# GGA1 Uncharacterized protein in Gallus gallus [A0A1D5PRZ0]

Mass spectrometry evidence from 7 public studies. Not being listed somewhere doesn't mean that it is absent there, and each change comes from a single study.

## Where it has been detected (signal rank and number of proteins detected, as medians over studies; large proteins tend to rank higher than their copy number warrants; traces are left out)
bursa of Fabricius (Gallus gallus with Reticuloendotheliosis virus) | no. 2400 of 5600 (1 study)
liver | no. 2300 of 5300 (1 study)
brain | no. 2700 of 6300 (1 study)
chondrogenic micromass culture | no. 2900 of 5900 (1 study)
DT40 cells | no. 2700 of 4100 (1 study)
midbrain | no. 3600 of 5800 (1 study)

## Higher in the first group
day 15 vs day 1 of chondrogenic culture, in chondrogenic micromass cultures from chicken embryonic limb bud chondroprogenitor cells: 1.7x (n=3)

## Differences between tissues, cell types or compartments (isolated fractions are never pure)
migrasomes (collagen) vs cell body, in Gallus gallus embryo cells: 1.7x lower (n=3)
migrasomes (trypsin) vs cell body, in Gallus gallus embryo cells: 2x lower (n=2)